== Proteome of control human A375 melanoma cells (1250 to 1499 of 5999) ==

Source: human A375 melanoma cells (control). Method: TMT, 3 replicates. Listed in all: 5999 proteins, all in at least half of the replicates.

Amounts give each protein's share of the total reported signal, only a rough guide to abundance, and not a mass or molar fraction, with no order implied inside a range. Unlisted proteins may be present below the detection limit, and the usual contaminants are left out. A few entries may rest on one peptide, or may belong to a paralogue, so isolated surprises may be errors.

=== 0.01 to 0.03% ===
Antigen peptide transporter 2 (A0A1V0E403); Epididymis secretory sperm binding protein (A0A384MTS3); Cytochrome c oxidase subunit 5B, mitochondrial (A0A384NL93); Insulin-like growth factor-binding protein 3 (A6XND1); RRP15-like protein (A8K201); cDNA FLJ77715, highly similar to Homo sapiens cisplatin resistance-associated overexpressed protein(LUC7A), mRNA (A8K3C5); cDNA FLJ78217 (A8K556); cDNA FLJ76888, highly similar to Homo sapiens RNA binding motif protein 6 (RBM6), mRNA (A8K6Q4); N-acetylglucosamine-6-sulfatase (A8K6V6); cDNA FLJ77630, highly similar to Homo sapiens BPY2 interacting protein 1, mRNA (A8K940); Acetyl-CoA acetyltransferase, cytosolic (ACAT2); Acylglycerol kinase, mitochondrial (AGK); Aminoacyl tRNA synthase complex-interacting multifunctional protein 2 (AIMP2); Adenylate kinase 4, mitochondrial (AK4); Anaphase promoting complex subunit 7, isoform CRA_b (ANAPC7); Rabankyrin-5 (ANKFY1).
Anillin, actin binding protein (Scraps homolog, Drosophila), isoform CRA_e (ANLN); DNA dC->dU-editing enzyme APOBEC-3G (APOBEC3G); ARHG protein (ARHG); Calcium-transporting ATPase (ATP2B4); V-type proton ATPase subunit C 1 (ATP6V1C1); Receptor expression-enhancing protein (B2R6C4); cDNA, FLJ92996, highly similar to Homo sapiens guanine nucleotide binding protein (G protein), beta polypeptide 1 (GNB1), mRNA (B2R6K4); Multiple inositol polyphosphate phosphatase 1 (B2R7D2); RNA-binding protein PNO1 (B2R823); cDNA, FLJ93804, highly similar to Homo sapiens gp25L2 protein (HSGP25L2G), mRNA (B2R8A2); carnitine O-palmitoyltransferase (B2RAQ8); cDNA, FLJ96276, highly similar to Homo sapiens G1 to S phase transition 1 (GSPT1), mRNA (B2RCT6); very-long-chain enoyl-CoA reductase (B3KM97); cDNA FLJ13562 fis, clone PLACE1008080, highly similar to Homo sapiens hexamethylene bis-acetamide inducible 1 (HEXIM1), mRNA (B3KN49); cDNA FLJ58196, highly similar to Zinc finger CCCH domain-containing protein 11A (B4DLG2); cDNA FLJ61383, highly similar to Serine/threonine-protein kinase 24 (B4DT57).
Alpha-mannosidase (B4E0K9); Beta-2-microglobulin (B4E0X1); eEF1A lysine and N-terminal methyltransferase (B4E2X3); cDNA FLJ56152, highly similar to Rho guanine nucleotide exchange factor 7 (B7Z6G2); Apoptosis regulator BAX (BAX); Golgi-resident adenosine 3',5'-bisphosphate 3'-phosphatase (BPNT2); Basigin (BSG); Calcium/calmodulin-dependent protein kinase type II subunit delta (CAMK2D); Coiled-coil domain-containing protein 86 (CCDC86); Cadherin-13 (CDH13); Cyclin-dependent kinase 5 (CDK5); CDKN2A-interacting protein (CDKN2AIP); Chromosome alignment-maintaining phosphoprotein 1 (CHAMP1); Calcium homeostasis endoplasmic reticulum protein (CHERP); Charged multivesicular body protein 5 (CHMP5); Calcium binding protein P22, isoform CRA_a (CHP).
Clathrin light chain (CLTB); Carboxymethylenebutenolidase homolog (CMBL); COP9 constitutive photomorphogenic homolog subunit 5 (Arabidopsis), isoform CRA_a (COPS5); Beta/gamma crystallin domain-containing protein 1 (CRYBG1); Tyrosine-protein kinase CSK (CSK); Casein kinase II subunit beta (CSNK2B); Beta-catenin-like protein 1 (CTNNBL1); DDB1- and CUL4-associated factor 1 (DCAF1); DDB1- and CUL4-associated factor 13 (DCAF13); 2,4-dienoyl CoA reductase 1, mitochondrial, isoform CRA_b (DECR1); Pre-mRNA-splicing factor ATP-dependent RNA helicase DHX16 (DHX16); Disco-interacting protein 2 homolog B (DIP2B); DnaJ homolog subfamily A member 3, mitochondrial (DNAJA3); DNAJB1 protein (DNAJB1); DnaJ homolog subfamily C member 11 (DNAJC11); Dolichol-phosphate mannosyltransferase subunit 1 (DPM1).
Mitochondrial transcription factor A (E5KSX8); Enhancer of mRNA-decapping protein 3 (EDC3); Polycomb protein EED (EED); Hypoxia-inducible factor prolyl hydroxylase 2 (EGLN1); EH domain-containing protein 2 (EHD2); Eukaryotic translation initiation factor 4E (EIF4E); Epidermal growth factor receptor substrate 15 (EPS15); Enhancer of rudimentary homolog (ERH); Erlin-1 (ERLIN1); Ethylmalonic encephalopathy 1 isoform 2 (ETHE1); RNA-binding protein EWS (EWSR1); Fanconi anemia group I protein (FANCI); peptidylprolyl isomerase (FKBP15); Peptidyl-prolyl cis-trans isomerase FKBP3 (FKBP3); peptidylprolyl isomerase (FKBP8); Flotillin (FLOT2).
Fibronectin type III domain-containing protein 3B (FNDC3B); Alpha-ketoglutarate-dependent dioxygenase FTO (FTO); H/ACA ribonucleoprotein complex subunit 1 (GAR1); Golgi-specific brefeldin A-resistance guanine nucleotide exchange factor 1 (GBF1); ARF GTPase-activating protein GIT1 (GIT1); Guanine nucleotide binding protein (G protein), alpha 13, isoform CRA_a (GNA13); Nucleolar GTP-binding protein 2 (GNL2); COP9 signalosome complex subunit 1 (GPS1); Growth factor receptor-bound protein 2 (GRB2); GRHPR protein (GRHPR); Glutathione S-transferase kappa 1 (GSTK1); Histone H1.5 (H1-5); Histone H2A.V (H2AZ2); Putative histone H2B type 2-C (H2BC20P); Histone H3.1 (H3C1); Histone deacetylase 2 (HDAC2).
Hepatoma-derived growth factor-related protein 2 (HDGFL2); Glutathione synthetase (HEL-S-64p); beta-N-acetylhexosaminidase (HEXA); High mobility group protein B3 (HMGB3); Heterogeneous nuclear ribonucleoprotein A0 (HNRNPA0); Heterogeneous nuclear ribonucleoprotein A/B (HNRNPAB); Heterogeneous nuclear ribonucleoproteins C1/C2 (HNRNPC); Heterogeneous nuclear ribonucleoprotein A1 (HNRPA1); Estradiol 17-beta-dehydrogenase 11 (HSD17B11); Hydroxysteroid dehydrogenase-like protein 2 (HSDL2); Heat shock protein beta-1 (HSPB1); 17S U2 SnRNP complex component HTATSF1 (HTATSF1); HECT-type E3 ubiquitin transferase (HUWE1); Interferon-induced protein with tetratricopeptide repeats 2 (IFIT2); Integrin-linked protein kinase (ILK); 2-hydroxyacyl-CoA lyase 2 (ILVBL).
Integrin alpha-1 (ITGA1); Protein ITPRID2 (ITPRID2); Jupiter microtubule associated homolog 2 (JPT2); 3-dehydrosphinganine reductase (KDSR); KH domain-containing, RNA-binding, signal transduction-associated protein 1 (KHDRBS1); KRR1 small subunit processome component homolog (KRR1); Keratin, type II cytoskeletal 8 (KRT8); Neural cell adhesion molecule L1 (L1CAM); Coiled-coil domain-containing protein 124 (LOC115098); Lysyl oxidase homolog (LOXL3); Leucine zipper transcription factor-like protein 1 (LZTFL1); M6PR protein (M6PR); Methionine adenosyltransferase 2 subunit beta (MAT2B); Malignant T-cell-amplified sequence 1 (MCTS1); Malate dehydrogenase, cytoplasmic (MDH1); NAD-dependent malic enzyme, mitochondrial (ME2).
Melanotransferrin (MELTF); MMS19 nucleotide excision repair protein homolog (MMS19); Helicase MOV-10 (MOV10); Large ribosomal subunit protein uL1m (MRPL1); Myeloid-derived growth factor (MYDGF); N-acetylneuraminate-9-phosphate synthase (NANS); Condensin-2 complex subunit D3 (NCAPD3); NADH dehydrogenase [ubiquinone] 1 alpha subcomplex subunit 10, mitochondrial (NDUFA10); NADH dehydrogenase [ubiquinone] iron-sulfur protein 3, mitochondrial (NDUFS3); NEDD8-MDP1 readthrough (NEDD8-MDP1); Neurofilament light polypeptide (NEFL); Negative elongation factor B (NELFB); Tumor necrosis factor receptor superfamily member 16 (NGFR); Na(+)/H(+) exchange regulatory cofactor NHE-RF2 (NHERF2); MKI67 FHA domain-interacting nucleolar phosphoprotein (NIFK); 28S rRNA (cytosine-C(5))-methyltransferase (NSUN5).
ADP-sugar pyrophosphatase (NUDT5); Nuclear pore complex protein Nup85 (NUP85); Nuclear valosin-containing protein-like (NVL); Oxysterol-binding protein-related protein 8 (OSBPL8); Succinyl-CoA:3-ketoacid coenzyme A transferase 1, mitochondrial (OXCT1); Polyadenylate-binding protein (PABPC1); Protein kinase C and casein kinase substrate in neurons 3, isoform CRA_b (PACSIN3); RNA polymerase II-associated factor 1 homolog (PAF1); Serine/threonine-protein kinase PAK 2 (PAK2); Poly(A)-specific ribonuclease PARN (PARN); Protein mono-ADP-ribosyltransferase PARP4 (PARP4); Pyruvate dehydrogenase phosphatase regulatory subunit, mitochondrial (PDPR); GPI transamidase component PIG-T (PIGT); Pirin (Iron-binding nuclear protein), isoform CRA_a (PIR); Urokinase plasminogen activator surface receptor (PLAUR); Pleiotropic regulator 1 (PLRG1).
Plexin-B2 (PLXNB2); Bifunctional polynucleotide phosphatase/kinase (PNKP); Polymerase delta-interacting protein 2 (POLDIP2); DNA-directed RNA polymerase subunit (POLR1A); DNA-directed RNA polymerase II subunit RPB3 (POLR2C); Peptidyl-prolyl cis-trans isomerase F, mitochondrial (PPIF); Peptidyl-prolyl cis-trans isomerase-like 4 (PPIL4); Protein phosphatase 1 regulatory subunit 14B (PPP1R14B); Neurabin-2 (PPP1R9B); Peptidylprolyl isomerase domain and WD repeat-containing protein 1 (PPWD1); Peroxiredoxin-4 (PRDX4); cAMP-dependent protein kinase type II-alpha regulatory subunit (PRKAR2A); Proteasome subunit beta (PSMB6); phosphoserine phosphatase (PSPH); Tyrosine-protein phosphatase non-receptor type 11 (PTPN11); Periodic tryptophan protein 2 homolog (PWP2).
Pyrroline-5-carboxylate reductase (PYCR2); Protein kinase C (Q2TSD3); isocitrate dehydrogenase (NADP(+)) (Q53GL5); Serine/threonine-protein phosphatase 2A 55 kDa regulatory subunit B (Q56VW8); NADH dehydrogenase [ubiquinone] flavoprotein 3, mitochondrial (Q96DP0); HC56 (Q9HBB9); Ras-related protein Rab-35 (RAB35); Histone-binding protein RBBP4 (RBBP4); Replication factor C subunit 1 (RFC1); E3 ubiquitin protein ligase (RNF40); RNA polymerase II-associated protein 3 (RPAP3); Large ribosomal subunit protein uL24 (RPL26); Large ribosomal subunit protein uL29 (RPL35); 60S ribosomal protein L36a (RPL36A); RPLP1 protein (RPLP1); Ribosomal RNA-processing protein 8 (RRP8).
Secretory carrier-associated membrane protein 3 (SCAMP3); Protein SDA1 homolog (SDAD1); Protein transport protein Sec23A (SEC23A); Protein transport protein Sec23B (SEC23B); Selenoprotein H (SELENOH); Semaphorin-3B (SEMA3B); Septin (SEPT7); Splicing factor, arginine/serine-rich 14, isoform CRA_a (SFRS14); Small glutamine-rich tetratricopeptide repeat-containing protein alpha (SGTA); Paired amphipathic helix protein Sin3a (SIN3A); Superkiller complex protein 3 (SKIC3); SLC12A2 protein (SLC12A2); Neutral amino acid transporter A (SLC1A4); SAFB-like transcription modulator (SLTM); SWI/SNF-related matrix-associated actin-dependent regulator of chromatin subfamily B member 1 (SMARCB1); SWI/SNF-related matrix-associated actin-dependent regulator of chromatin subfamily E member 1 (SMARCE1).
Small nuclear ribonucleoprotein-associated protein (SNRPB); Beta-2-syntrophin (SNTB2); Transcription factor SOX-10 (SOX10); Serine palmitoyltransferase, long chain base subunit 1, isoform CRA_a (SPTLC1); Sequestosome-1 (SQSTM1); SLIT-ROBO Rho GTPase-activating protein 2 (SRGAP2); Spermidine synthase (SRM); Translocon-associated protein subunit alpha (SSR1); Serine/threonine-protein kinase 10 (STK10); Dolichyl-diphosphooligosaccharide--protein glycosyltransferase subunit STT3B (STT3B); Syntaxin-binding protein 3 (STXBP3); Sulfatase modifying factor 2 isoform 2 (SUMF2); Transcription elongation factor SPT6 (SUPT6H); Surfeit locus protein 6 (SURF6); Nesprin-3 (SYNE3); Transcription elongation factor (TCEA1).
Protein TFG (TFG); THO complex subunit 1 (THOC1); Thimet oligopeptidase 1 (THOP1); THUMP domain-containing protein 1 (THUMPD1); Mitochondrial import inner membrane translocase subunit TIM50 (TIMM50); Transmembrane emp24 domain-containing protein 2 (TMED2); Transient receptor potential cation channel subfamily V member 2 (TRPV2); Transformation/transcription domain-associated protein (TRRAP); Tetratricopeptide repeat protein 1 (TTC1); Tubulin alpha chain (TUBA1C); Ubiquitin-associated and SH3 domain-containing protein B (UBASH3B); Ubiquitin-conjugating enzyme E2 K (UBE2K); NEDD8-conjugating enzyme Ubc12 (UBE2M); (E3-independent) E2 ubiquitin-conjugating enzyme (UBE2O); Ubiquitin recognition factor in ER-associated degradation protein 1 (UFD1); UDP-glucose 6-dehydrogenase (UGDH).
E3 ubiquitin-protein ligase UHRF1 (UHRF1); Unhealthy ribosome biogenesis protein 2 homolog (URB2); U3 small nucleolar RNA-associated protein 25 homolog (UTP25); WAPAL protein (WAPAL); WD repeat-containing protein 18 (WDR18); pre-mRNA 3' end processing protein WDR33 (WDR33); Zinc finger CCHC domain-containing protein 8 (ZCCHC8); CAAX prenyl protease 1 homolog (ZMPSTE24); Zinc finger protein ZPR1 (ZPR1); Centromere/kinetochore protein zw10 homolog (ZW10).